**Escherichia coli yeiQ, Uncharacterized oxidoreductase YeiQ**

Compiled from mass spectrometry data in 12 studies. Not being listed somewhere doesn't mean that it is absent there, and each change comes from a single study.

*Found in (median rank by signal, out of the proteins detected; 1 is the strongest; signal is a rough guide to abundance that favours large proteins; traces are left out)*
  biofilm; no. 940 of 2500 (1 study)
  cultured cells (Escherichia coli with Escherichia virus T7); no. 1500 of 2700 (1 study)
  cultured cells; no. 1500 of 2400 (8 studies, middle half 1300 to 1700)

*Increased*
  aerobic vs anaerobic growth, wild type, in uropathogenic Escherichia coli CFT073 cells grown in MOPS glucose minimal medium: 12x (n=3)
  lon E240K suppressor vs rnpA49 parent, both at 40 C, in Escherichia coli K-12 MG1655 cultures: 1.5x (n=2)
  5x rnpA49 amplification vs rnpA49 parent, both at 40 C, in Escherichia coli K-12 MG1655 cultures: 1.4x (n=2)

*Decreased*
  fur ryhB double deletion vs wild type, aerobic growth, in uropathogenic Escherichia coli CFT073 cells grown in MOPS glucose minimal medium: 2.2x (n=3)
  nitroxoline-resistant mutant M1 vs wild type, in Escherichia coli ATCC 25922 grown to early stationary phase in Mueller-Hinton broth: 2.3x (n=4)